== dor, Vacuolar protein sorting-associated protein 18 homolog, Drosophila melanogaster ==

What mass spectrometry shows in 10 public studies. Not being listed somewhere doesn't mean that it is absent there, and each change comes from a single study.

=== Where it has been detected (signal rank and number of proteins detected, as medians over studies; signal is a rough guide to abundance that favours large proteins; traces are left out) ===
- S2R+ cells  #1400 of 4200 (1 study)
- preblastoderm embryo extract  #1300 of 2500 (1 study)
- head  #2200 of 5300 (3 studies, 1000 to 2700)
- testis  #2700 of 5700 (1 study)
- prepupa  #3400 of 6900 (1 study)

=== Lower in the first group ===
- fat body of third instar Drosophila melanogaster larvae; POLγ exonuclease-deficient mtDNA mutator vs tamas wild-type control: 4x (n=4)

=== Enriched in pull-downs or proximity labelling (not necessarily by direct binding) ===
- streptavidin pull-downs of biotinylated proteins from flies with pan-neuronal expression of TurboID-Rab2; active TurboID-Rab2 Q65L vs inactive TurboID-Rab2 S20N: 26x (n=4)
- anti-GFP pull-downs from salivary glands of third instar Drosophila melanogaster larvae; MIM-Emerald pull-down vs yw control pull-down: 3.8x (n=4)